Title: Cytochrome c oxidase subunit 5B (COX5B) in Canis lupus

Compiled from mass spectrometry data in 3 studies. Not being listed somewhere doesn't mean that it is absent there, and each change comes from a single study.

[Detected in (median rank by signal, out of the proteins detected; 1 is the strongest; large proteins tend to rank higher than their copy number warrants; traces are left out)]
* endothelial colony-forming cells	no. 320 of 7200 (1 study)
* MDCK cells (Canis lupus familiaris with Influenza A virus)	no. 520 of 1300 (1 study)
* SI-6 cells (Canis lupus familiaris with Influenza A virus)	no. 560 of 1300 (1 study)

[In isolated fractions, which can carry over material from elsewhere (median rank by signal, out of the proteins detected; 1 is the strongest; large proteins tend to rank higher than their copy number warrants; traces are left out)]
* cecum, mucus	no. 58 of 2700 (1 study)
* distal colon, mucus	no. 95 of 3600 (1 study)
* proximal colon, mucus	no. 100 of 3200 (1 study)
* duodenum, mucus	no. 140 of 3300 (1 study)
* jejunum, mucus	no. 140 of 3500 (1 study)
* ileum, mucus	no. 150 of 3100 (1 study)